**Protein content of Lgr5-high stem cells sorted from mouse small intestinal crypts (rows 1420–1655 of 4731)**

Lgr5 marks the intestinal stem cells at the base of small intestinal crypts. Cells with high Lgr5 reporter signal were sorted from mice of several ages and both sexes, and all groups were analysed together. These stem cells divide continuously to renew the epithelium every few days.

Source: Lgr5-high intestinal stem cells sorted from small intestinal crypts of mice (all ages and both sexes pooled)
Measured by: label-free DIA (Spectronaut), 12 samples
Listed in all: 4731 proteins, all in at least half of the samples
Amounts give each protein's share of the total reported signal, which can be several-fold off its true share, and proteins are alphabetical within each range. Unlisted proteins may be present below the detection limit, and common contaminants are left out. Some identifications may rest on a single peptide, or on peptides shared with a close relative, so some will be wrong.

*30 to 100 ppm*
{"Gene": "Aars1", "Accession": "Q8BGQ7", "Description": "Alanine--tRNA ligase, cytoplasmic"}
{"Gene": "Abcd3", "Accession": "P55096", "Description": "ATP-binding cassette sub-family D member 3"}
{"Gene": "Acad8", "Accession": "Q9D7B6", "Description": "Isobutyryl-CoA dehydrogenase, mitochondrial"}
{"Gene": "Acadl", "Accession": "P51174", "Description": "Long-chain specific acyl-CoA dehydrogenase, mitochondrial"}
{"Gene": "Acp6", "Accession": "Q8BP40", "Description": "Lysophosphatidic acid phosphatase type 6"}
{"Gene": "Acss2", "Accession": "Q9QXG4", "Description": "Acetyl-coenzyme A synthetase, cytoplasmic"}
{"Gene": "Actr1a", "Accession": "P61164", "Description": "Alpha-centractin"}
{"Gene": "Adam10", "Accession": "O35598", "Description": "Disintegrin and metalloproteinase domain-containing protein 10"}
{"Gene": "Adi1", "Accession": "Q99JT9", "Description": "Acireductone dioxygenase"}
{"Gene": "Afg3l2", "Accession": "Q8JZQ2", "Description": "Mitochondrial inner membrane m-AAA protease component AFG3L2"}
{"Gene": "Akt1s1", "Accession": "Q9D1F4", "Description": "Proline-rich AKT1 substrate 1"}
{"Gene": "Aldh5a1", "Accession": "Q8BWF0", "Description": "Succinate-semialdehyde dehydrogenase, mitochondrial"}
{"Gene": "Anxa5", "Accession": "P48036", "Description": "Annexin A5"}
{"Gene": "Ap1g1", "Accession": "P22892", "Description": "AP-1 complex subunit gamma-1"}
{"Gene": "Ap1g2", "Accession": "O88512", "Description": "AP-1 complex subunit gamma-like 2"}
{"Gene": "Ap2a1", "Accession": "P17426", "Description": "AP-2 complex subunit alpha-1"}
{"Gene": "Ap3b1", "Accession": "Q9Z1T1", "Description": "AP-3 complex subunit beta-1"}
{"Gene": "Arl1", "Accession": "P61211", "Description": "ADP-ribosylation factor-like protein 1"}
{"Gene": "As3mt", "Accession": "Q91WU5", "Description": "Arsenite methyltransferase"}
{"Gene": "Asah1", "Accession": "Q9WV54", "Description": "Acid ceramidase"}
{"Gene": "Atp8b1", "Accession": "Q148W0", "Description": "Phospholipid-transporting ATPase IC"}
{"Gene": "Atxn7l3b", "Accession": "Q3UD01", "Description": "Ataxin-7-like protein 3B"}
{"Gene": "B4galnt1", "Accession": "Q09200", "Description": "Beta-1,4 N-acetylgalactosaminyltransferase 1"}
{"Gene": "Bax", "Accession": "Q07813", "Description": "Apoptosis regulator BAX"}
{"Gene": "Baz1b", "Accession": "Q9Z277", "Description": "Tyrosine-protein kinase BAZ1B"}
{"Gene": "Casp6", "Accession": "O08738", "Description": "Caspase-6"}
{"Gene": "Casp7", "Accession": "P97864", "Description": "Caspase-7"}
{"Gene": "Casp8", "Accession": "O89110", "Description": "Caspase-8"}
{"Gene": "Cbx5", "Accession": "Q61686", "Description": "Chromobox protein homolog 5"}
{"Gene": "Ccdc12", "Accession": "Q8R344", "Description": "Coiled-coil domain-containing protein 12"}
{"Gene": "Cd47", "Accession": "Q61735", "Description": "Leukocyte surface antigen CD47"}
{"Gene": "Cd74", "Accession": "P04441", "Description": "H-2 class II histocompatibility antigen gamma chain"}
{"Gene": "Ces1e", "Accession": "Q64176", "Description": "Carboxylesterase 1E"}
{"Gene": "Ces2a", "Accession": "Q8QZR3", "Description": "Pyrethroid hydrolase Ces2a"}
{"Gene": "Cgn", "Accession": "P59242", "Description": "Cingulin"}
{"Gene": "Chchd4", "Accession": "Q8VEA4", "Description": "Mitochondrial intermembrane space import and assembly protein 40"}
{"Gene": "Chga", "Accession": "P26339", "Description": "Chromogranin-A"}
{"Gene": "Clic6", "Accession": "Q8BHB9", "Description": "Chloride intracellular channel protein 6"}
{"Gene": "Clpp", "Accession": "O88696", "Description": "ATP-dependent Clp protease proteolytic subunit, mitochondrial"}
{"Gene": "Coa3", "Accession": "Q9D2R6", "Description": "Cytochrome c oxidase assembly factor 3 homolog, mitochondrial"}
{"Gene": "Cog5", "Accession": "Q8C0L8", "Description": "Conserved oligomeric Golgi complex subunit 5"}
{"Gene": "Cops4", "Accession": "O88544", "Description": "COP9 signalosome complex subunit 4"}
{"Gene": "Ctsa", "Accession": "P16675", "Description": "Lysosomal protective protein"}
{"Gene": "Cxadr", "Accession": "P97792", "Description": "Coxsackievirus and adenovirus receptor homolog"}
{"Gene": "Dcakd", "Accession": "Q8BHC4", "Description": "Dephospho-CoA kinase domain-containing protein"}
{"Gene": "Ddx46", "Accession": "Q569Z5", "Description": "Probable ATP-dependent RNA helicase DDX46"}
{"Gene": "Dglucy", "Accession": "Q8BH86", "Description": "D-glutamate cyclase, mitochondrial"}
{"Gene": "Dhrs7", "Accession": "Q9CXR1", "Description": "Dehydrogenase/reductase SDR family member 7"}
{"Gene": "Dnajb11", "Accession": "Q99KV1", "Description": "DnaJ homolog subfamily B member 11"}
{"Gene": "Dnajc10", "Accession": "Q9DC23", "Description": "DnaJ homolog subfamily C member 10"}
{"Gene": "Dnajc2", "Accession": "P54103", "Description": "DnaJ homolog subfamily C member 2"}
{"Gene": "Dnajc8", "Accession": "Q6NZB0", "Description": "DnaJ homolog subfamily C member 8"}
{"Gene": "Dnm2", "Accession": "P39054", "Description": "Dynamin-2"}
{"Gene": "Dpm1", "Accession": "O70152", "Description": "Dolichol-phosphate mannosyltransferase subunit 1"}
{"Gene": "Drg2", "Accession": "Q9QXB9", "Description": "Developmentally-regulated GTP-binding protein 2"}
{"Gene": "Efl1", "Accession": "Q8C0D5", "Description": "Elongation factor-like GTPase 1"}
{"Gene": "Eif4a2", "Accession": "P10630", "Description": "Eukaryotic initiation factor 4A-II"}
{"Gene": "Eif4g2", "Accession": "Q62448", "Description": "Eukaryotic translation initiation factor 4 gamma 2"}
{"Gene": "Emc1", "Accession": "Q8C7X2", "Description": "ER membrane protein complex subunit 1"}
{"Gene": "Ephx2", "Accession": "P34914", "Description": "Bifunctional epoxide hydrolase 2"}
{"Gene": "Eps8l2", "Accession": "Q99K30", "Description": "Epidermal growth factor receptor kinase substrate 8-like protein 2"}
{"Gene": "Faf1", "Accession": "P54731", "Description": "FAS-associated factor 1"}
{"Gene": "Fam136a", "Accession": "Q9CR98", "Description": "Protein FAM136A"}
{"Gene": "Farp1", "Accession": "F8VPU2", "Description": "FERM, ARHGEF and pleckstrin domain-containing protein 1"}
{"Gene": "Fermt1", "Accession": "P59113", "Description": "Fermitin family homolog 1"}
{"Gene": "Fkbp8", "Accession": "O35465", "Description": "Peptidyl-prolyl cis-trans isomerase FKBP8"}
{"Gene": "Galk2", "Accession": "Q68FH4", "Description": "N-acetylgalactosamine kinase"}
{"Gene": "Gcdh", "Accession": "Q60759", "Description": "Glutaryl-CoA dehydrogenase, mitochondrial"}
{"Gene": "Gclm", "Accession": "O09172", "Description": "Glutamate--cysteine ligase regulatory subunit"}
{"Gene": "Gcsh", "Accession": "Q91WK5", "Description": "Glycine cleavage system H protein, mitochondrial"}
{"Gene": "Glg1", "Accession": "Q61543", "Description": "Golgi apparatus protein 1"}
{"Gene": "Glyr1", "Accession": "Q922P9", "Description": "Cytokine-like nuclear factor N-PAC"}
{"Gene": "Gmfb", "Accession": "Q9CQI3", "Description": "Glia maturation factor beta"}
{"Gene": "Gmppa", "Accession": "Q922H4", "Description": "Mannose-1-phosphate guanylyltransferase regulatory subunit alpha"}
{"Gene": "Gne", "Accession": "Q91WG8", "Description": "Bifunctional UDP-N-acetylglucosamine 2-epimerase/N-acetylmannosamine kinase"}
{"Gene": "Gphn", "Accession": "Q8BUV3", "Description": "Gephyrin"}
{"Gene": "Gps1", "Accession": "Q99LD4", "Description": "COP9 signalosome complex subunit 1"}
{"Gene": "Gstz1", "Accession": "Q9WVL0", "Description": "Maleylacetoacetate isomerase"}
{"Gene": "Gtpbp1", "Accession": "O08582", "Description": "GTP-binding protein 1"}
{"Gene": "Hacd3", "Accession": "Q8K2C9", "Description": "Very-long-chain (3R)-3-hydroxyacyl-CoA dehydratase 3"}
{"Gene": "Hdhd3", "Accession": "Q9CYW4", "Description": "Haloacid dehalogenase-like hydrolase domain-containing protein 3"}
{"Gene": "Hexb", "Accession": "P20060", "Description": "Beta-hexosaminidase subunit beta"}
{"Gene": "Hmgcl", "Accession": "P38060", "Description": "Hydroxymethylglutaryl-CoA lyase, mitochondrial"}
{"Gene": "Hnrnpul1", "Accession": "Q8VDM6", "Description": "Heterogeneous nuclear ribonucleoprotein U-like protein 1"}
{"Gene": "Hspa4l", "Accession": "P48722", "Description": "Heat shock 70 kDa protein 4L"}
{"Gene": "Htatsf1", "Accession": "Q8BGC0", "Description": "17S U2 SnRNP complex component HTATSF1"}
{"Gene": "Idi1", "Accession": "P58044", "Description": "Isopentenyl-diphosphate Delta-isomerase 1"}
{"Gene": "Irf3", "Accession": "P70671", "Description": "Interferon regulatory factor 3"}
{"Gene": "Isoc2a", "Accession": "P85094", "Description": "Isochorismatase domain-containing protein 2A"}
{"Gene": "Itga2", "Accession": "Q62469", "Description": "Integrin alpha-2"}
{"Gene": "Itpa", "Accession": "Q9D892", "Description": "Inosine triphosphate pyrophosphatase"}
{"Gene": "Lclat1", "Accession": "Q3UN02", "Description": "Lysocardiolipin acyltransferase 1"}
{"Gene": "Lpp", "Accession": "Q8BFW7", "Description": "Lipoma-preferred partner homolog"}
{"Gene": "Lrba", "Accession": "Q9ESE1", "Description": "Lipopolysaccharide-responsive and beige-like anchor protein"}
{"Gene": "Lrrfip2", "Accession": "Q91WK0", "Description": "Leucine-rich repeat flightless-interacting protein 2"}
{"Gene": "Mal2", "Accession": "Q8BI08", "Description": "Protein MAL2"}
{"Gene": "Man2a1", "Accession": "P27046", "Description": "Alpha-mannosidase 2"}
{"Gene": "Map4", "Accession": "P27546", "Description": "Microtubule-associated protein 4"}
{"Gene": "Map7", "Accession": "O88735", "Description": "Ensconsin"}
{"Gene": "Mecr", "Accession": "Q9DCS3", "Description": "Enoyl-[acyl-carrier-protein] reductase, mitochondrial"}
{"Gene": "Mob1b/Mob1a", "Accession": "Q8BPB0", "Description": "MOB kinase activator 1B"}
{"Gene": "Mrpl15", "Accession": "Q9CPR5", "Description": "Large ribosomal subunit protein uL15m"}
{"Gene": "Mrpl22", "Accession": "Q8BU88", "Description": "Large ribosomal subunit protein uL22m"}
{"Gene": "Mrpl23", "Accession": "O35972", "Description": "Large ribosomal subunit protein uL23m"}
{"Gene": "Mrpl24", "Accession": "Q9CQ06", "Description": "Large ribosomal subunit protein uL24m"}
{"Gene": "Mrpl37", "Accession": "Q921S7", "Description": "Large ribosomal subunit protein mL37"}
{"Gene": "Mrpl38", "Accession": "Q8K2M0", "Description": "Large ribosomal subunit protein mL38"}
{"Gene": "Mrpl40", "Accession": "Q9Z2Q5", "Description": "Large ribosomal subunit protein mL40"}
{"Gene": "Mrpl49", "Accession": "Q9CQ40", "Description": "Large ribosomal subunit protein mL49"}
{"Gene": "Mrps21", "Accession": "P58059", "Description": "Small ribosomal subunit protein bS21m"}
{"Gene": "Mrps30", "Accession": "Q9D0G0", "Description": "Large ribosomal subunit protein mL65"}
{"Gene": "Mrps5", "Accession": "Q99N87", "Description": "Small ribosomal subunit protein uS5m"}
{"Gene": "Mrps9", "Accession": "Q9D7N3", "Description": "Small ribosomal subunit protein uS9m"}
{"Gene": "Msh2", "Accession": "P43247", "Description": "DNA mismatch repair protein Msh2"}
{"Gene": "Mtdh", "Accession": "Q80WJ7", "Description": "Protein LYRIC"}
{"Gene": "Mtnd1", "Accession": "P03888", "Description": "NADH-ubiquinone oxidoreductase chain 1"}
{"Gene": "Myh11", "Accession": "O08638", "Description": "Myosin-11"}
{"Gene": "Myo1b", "Accession": "P46735", "Description": "Unconventional myosin-Ib"}
{"Gene": "Ncln", "Accession": "Q8VCM8", "Description": "BOS complex subunit NCLN"}
{"Gene": "Ndufaf2", "Accession": "Q59J78", "Description": "NADH dehydrogenase [ubiquinone] 1 alpha subcomplex assembly factor 2"}
{"Gene": "Ndufb1", "Accession": "P0DN34", "Description": "NADH dehydrogenase [ubiquinone] 1 beta subcomplex subunit 1"}
{"Gene": "Nedd8", "Accession": "P29595", "Description": "Ubiquitin-like protein NEDD8"}
{"Gene": "Niban2", "Accession": "Q8R1F1", "Description": "Protein Niban 2"}
{"Gene": "Nmral1", "Accession": "Q8K2T1", "Description": "NmrA-like family domain-containing protein 1"}
{"Gene": "Npc2", "Accession": "Q9Z0J0", "Description": "NPC intracellular cholesterol transporter 2"}
{"Gene": "Nsf", "Accession": "P46460", "Description": "Vesicle-fusing ATPase"}
{"Gene": "Nup210", "Accession": "Q9QY81", "Description": "Nuclear pore membrane glycoprotein 210"}
{"Gene": "Ostf1", "Accession": "Q62422", "Description": "Osteoclast-stimulating factor 1"}
{"Gene": "Pacsin2", "Accession": "Q9WVE8", "Description": "Protein kinase C and casein kinase substrate in neurons protein 2"}
{"Gene": "Pbdc1", "Accession": "Q9D0B6", "Description": "Protein PBDC1"}
{"Gene": "Pbld1", "Accession": "Q9DCG6", "Description": "Phenazine biosynthesis-like domain-containing protein 1"}
{"Gene": "Pdlim5", "Accession": "Q8CI51", "Description": "PDZ and LIM domain protein 5"}
{"Gene": "Pecr", "Accession": "Q99MZ7", "Description": "Peroxisomal trans-2-enoyl-CoA reductase"}
{"Gene": "Pex26", "Accession": "Q8BGI5", "Description": "Peroxisome assembly protein 26"}
{"Gene": "Picalm", "Accession": "Q7M6Y3", "Description": "Phosphatidylinositol-binding clathrin assembly protein"}
{"Gene": "Pigk", "Accession": "Q9CXY9", "Description": "GPI-anchor transamidase"}
{"Gene": "Pigs", "Accession": "Q6PD26", "Description": "GPI-anchor transamidase component PIGS"}
{"Gene": "Pih1d1", "Accession": "Q9CQJ2", "Description": "PIH1 domain-containing protein 1"}
{"Gene": "Pin4", "Accession": "Q9CWW6", "Description": "Peptidyl-prolyl cis-trans isomerase NIMA-interacting 4"}
{"Gene": "Plbd1", "Accession": "Q8VCI0", "Description": "Phospholipase B-like 1"}
{"Gene": "Plch1", "Accession": "Q4KWH5", "Description": "1-phosphatidylinositol 4,5-bisphosphate phosphodiesterase eta-1"}
{"Gene": "Plpbp", "Accession": "Q9Z2Y8", "Description": "Pyridoxal phosphate homeostasis protein"}
{"Gene": "Pold2", "Accession": "O35654", "Description": "DNA polymerase delta subunit 2"}
{"Gene": "Poldip2", "Accession": "Q91VA6", "Description": "Polymerase delta-interacting protein 2"}
{"Gene": "Poldip3", "Accession": "Q8BG81", "Description": "Polymerase delta-interacting protein 3"}
{"Gene": "Polr2c", "Accession": "P97760", "Description": "DNA-directed RNA polymerase II subunit RPB3"}
{"Gene": "Ppih", "Accession": "Q9D868", "Description": "Peptidyl-prolyl cis-trans isomerase H"}
{"Gene": "Ppm1g", "Accession": "Q61074", "Description": "Protein phosphatase 1G"}
{"Gene": "Ppp2r2a", "Accession": "Q6P1F6", "Description": "Serine/threonine-protein phosphatase 2A 55 kDa regulatory subunit B alpha isoform"}
{"Gene": "Ppp3ca", "Accession": "P63328", "Description": "Protein phosphatase 3 catalytic subunit alpha"}
{"Gene": "Ppp5c", "Accession": "Q60676", "Description": "Serine/threonine-protein phosphatase 5"}
{"Gene": "Prpf6", "Accession": "Q91YR7", "Description": "Pre-mRNA-processing factor 6"}
{"Gene": "Psip1", "Accession": "Q99JF8", "Description": "PC4 and SFRS1-interacting protein"}
{"Gene": "Psmb3", "Accession": "Q9R1P1", "Description": "Proteasome subunit beta type-3"}
{"Gene": "Pspc1", "Accession": "Q8R326", "Description": "Paraspeckle component 1"}
{"Gene": "Ptbp3", "Accession": "Q8BHD7", "Description": "Polypyrimidine tract-binding protein 3"}
{"Gene": "Ptcd3", "Accession": "Q14C51", "Description": "Small ribosomal subunit protein mS39"}
{"Gene": "Ptges2", "Accession": "Q8BWM0", "Description": "Prostaglandin E synthase 2"}
{"Gene": "Ptrh2", "Accession": "Q8R2Y8", "Description": "Peptidyl-tRNA hydrolase 2, mitochondrial"}
{"Gene": "Pura", "Accession": "P42669", "Description": "Transcriptional activator protein Pur-alpha"}
{"Gene": "Purb", "Accession": "O35295", "Description": "Transcriptional regulator protein Pur-beta"}
{"Gene": "Pycr2", "Accession": "Q922Q4", "Description": "Pyrroline-5-carboxylate reductase 2"}
{"Gene": "Pym1", "Accession": "Q8CHP5", "Description": "Partner of Y14 and mago"}
{"Gene": "Rab1b", "Accession": "Q9D1G1", "Description": "Ras-related protein Rab-1B"}
{"Gene": "Rab5c", "Accession": "P35278", "Description": "Ras-related protein Rab-5C"}
{"Gene": "Rad21", "Accession": "Q61550", "Description": "Double-strand-break repair protein rad21 homolog"}
{"Gene": "Ranbp2", "Accession": "Q9ERU9", "Description": "E3 SUMO-protein ligase RanBP2"}
{"Gene": "Rbm47", "Accession": "Q91WT8", "Description": "RNA-binding protein 47"}
{"Gene": "Reep6", "Accession": "Q9JM62", "Description": "Receptor expression-enhancing protein 6"}
{"Gene": "Rer1", "Accession": "Q9CQU3", "Description": "Protein RER1"}
{"Gene": "Rfc4", "Accession": "Q99J62", "Description": "Replication factor C subunit 4"}
{"Gene": "Rigi", "Accession": "Q6Q899", "Description": "Antiviral innate immune response receptor RIG-I"}
{"Gene": "Rps15", "Accession": "P62843", "Description": "Small ribosomal subunit protein uS19"}
{"Gene": "S100a10", "Accession": "P08207", "Description": "Protein S100-A10"}
{"Gene": "Sap18", "Accession": "O55128", "Description": "Histone deacetylase complex subunit SAP18"}
{"Gene": "Sbds", "Accession": "P70122", "Description": "Ribosome maturation protein SBDS"}
{"Gene": "Scamp4", "Accession": "Q9JKV5", "Description": "Secretory carrier-associated membrane protein 4"}
{"Gene": "Selenom", "Accession": "Q8VHC3", "Description": "Selenoprotein M"}
{"Gene": "Septin9", "Accession": "Q80UG5", "Description": "Septin-9"}
{"Gene": "Sf3b4", "Accession": "Q8QZY9", "Description": "Splicing factor 3B subunit 4"}
{"Gene": "Sf3b6", "Accession": "P59708", "Description": "Splicing factor 3B subunit 6"}
{"Gene": "Sirt4", "Accession": "Q8R216", "Description": "NAD-dependent protein lipoamidase sirtuin-4, mitochondrial"}
{"Gene": "Skt", "Accession": "A2AQ25", "Description": "Sickle tail protein"}
{"Gene": "Slbp", "Accession": "P97440", "Description": "Histone RNA hairpin-binding protein"}
{"Gene": "Slc1a5", "Accession": "P51912", "Description": "Neutral amino acid transporter B(0)"}
{"Gene": "Slc25a13", "Accession": "Q9QXX4", "Description": "Electrogenic aspartate/glutamate antiporter SLC25A13, mitochondrial"}
{"Gene": "Slc25a20", "Accession": "Q9Z2Z6", "Description": "Mitochondrial carnitine/acylcarnitine carrier protein"}
{"Gene": "Sltm", "Accession": "Q8CH25", "Description": "SAFB-like transcription modulator"}
{"Gene": "Smarcb1", "Accession": "Q9Z0H3", "Description": "SWI/SNF-related matrix-associated actin-dependent regulator of chromatin subfamily B member 1"}
{"Gene": "Smarcc1", "Accession": "P97496", "Description": "SWI/SNF complex subunit SMARCC1"}
{"Gene": "Smarcc2", "Accession": "Q6PDG5", "Description": "SWI/SNF complex subunit SMARCC2"}
{"Gene": "Smc4", "Accession": "Q8CG47", "Description": "Structural maintenance of chromosomes protein 4"}
{"Gene": "Snx3", "Accession": "O70492", "Description": "Sorting nexin-3"}
{"Gene": "Snx6", "Accession": "Q6P8X1", "Description": "Sorting nexin-6"}
{"Gene": "Snx9", "Accession": "Q91VH2", "Description": "Sorting nexin-9"}
{"Gene": "Soat1", "Accession": "Q61263", "Description": "Sterol O-acyltransferase 1"}
{"Gene": "Son", "Accession": "Q9QX47", "Description": "Protein SON"}
{"Gene": "Sorbs2", "Accession": "Q3UTJ2", "Description": "Sorbin and SH3 domain-containing protein 2"}
{"Gene": "Spcs1", "Accession": "Q9D958", "Description": "Signal peptidase complex subunit 1"}
{"Gene": "Srp14", "Accession": "P16254", "Description": "Signal recognition particle 14 kDa protein"}
{"Gene": "Stat1", "Accession": "P42225", "Description": "Signal transducer and activator of transcription 1"}
{"Gene": "Stk24", "Accession": "Q99KH8", "Description": "Serine/threonine-protein kinase 24"}
{"Gene": "Stx12", "Accession": "Q9ER00", "Description": "Syntaxin-12"}
{"Gene": "Stx7", "Accession": "O70439", "Description": "Syntaxin-7"}
{"Gene": "Sult1b1", "Accession": "Q9QWG7", "Description": "Sulfotransferase 1B1"}
{"Gene": "Taok3", "Accession": "Q8BYC6", "Description": "Serine/threonine-protein kinase TAO3"}
{"Gene": "Tars2", "Accession": "Q3UQ84", "Description": "Threonine--tRNA ligase, mitochondrial"}
{"Gene": "Tbcb", "Accession": "Q9D1E6", "Description": "Tubulin-folding cofactor B"}
{"Gene": "Tfam", "Accession": "P40630", "Description": "Transcription factor A, mitochondrial"}
{"Gene": "Tff3", "Accession": "Q62395", "Description": "Trefoil factor 3"}
{"Gene": "Thoc1", "Accession": "Q8R3N6", "Description": "THO complex subunit 1"}
{"Gene": "Thop1", "Accession": "Q8C1A5", "Description": "Thimet oligopeptidase"}
{"Gene": "Timm10", "Accession": "P62073", "Description": "Mitochondrial import inner membrane translocase subunit Tim10"}
{"Gene": "Tm9sf4", "Accession": "Q8BH24", "Description": "Transmembrane 9 superfamily member 4"}
{"Gene": "Tmco1", "Accession": "Q921L3", "Description": "Calcium load-activated calcium channel"}
{"Gene": "Tomm34", "Accession": "Q9CYG7", "Description": "Mitochondrial import receptor subunit TOM34"}
{"Gene": "Top2b", "Accession": "Q64511", "Description": "DNA topoisomerase 2-beta"}
{"Gene": "Tpp1", "Accession": "O89023", "Description": "Tripeptidyl-peptidase 1"}
{"Gene": "Trmt112", "Accession": "Q9DCG9", "Description": "Multifunctional methyltransferase subunit TRM112-like protein"}
{"Gene": "Trps1", "Accession": "Q925H1", "Description": "Zinc finger transcription factor Trps1"}
{"Gene": "Tuba1c", "Accession": "P68373", "Description": "Tubulin alpha-1C chain"}
{"Gene": "Ube2h", "Accession": "P62257", "Description": "Ubiquitin-conjugating enzyme E2 H"}
{"Gene": "Uchl5", "Accession": "Q9WUP7", "Description": "Ubiquitin carboxyl-terminal hydrolase isozyme L5"}
{"Gene": "Ufc1", "Accession": "Q9CR09", "Description": "Ubiquitin-fold modifier-conjugating enzyme 1"}
{"Gene": "Ugp2", "Accession": "Q91ZJ5", "Description": "UTP--glucose-1-phosphate uridylyltransferase"}
{"Gene": "Ugt2a3", "Accession": "Q8BWQ1", "Description": "UDP-glucuronosyltransferase 2A3"}
{"Gene": "Uso1", "Accession": "Q9Z1Z0", "Description": "General vesicular transport factor p115"}
{"Gene": "Usp39", "Accession": "Q3TIX9", "Description": "Ubiquitin carboxyl-terminal hydrolase 39"}
{"Gene": "Usp7", "Accession": "Q6A4J8", "Description": "Ubiquitin carboxyl-terminal hydrolase 7"}
{"Gene": "Vapb", "Accession": "Q9QY76", "Description": "Vesicle-associated membrane protein-associated protein B"}
{"Gene": "Vasp", "Accession": "P70460", "Description": "Vasodilator-stimulated phosphoprotein"}
{"Gene": "Vps29", "Accession": "Q9QZ88", "Description": "Vacuolar protein sorting-associated protein 29"}
{"Gene": "Vwa5a", "Accession": "Q99KC8", "Description": "von Willebrand factor A domain-containing protein 5A"}
{"Gene": "Yars2", "Accession": "Q8BYL4", "Description": "Tyrosine--tRNA ligase, mitochondrial"}
{"Gene": "Ykt6", "Accession": "Q9CQW1", "Description": "Synaptobrevin homolog YKT6"}
{"Gene": "Zc3hav1", "Accession": "Q3UPF5", "Description": "Zinc finger CCCH-type antiviral protein 1"}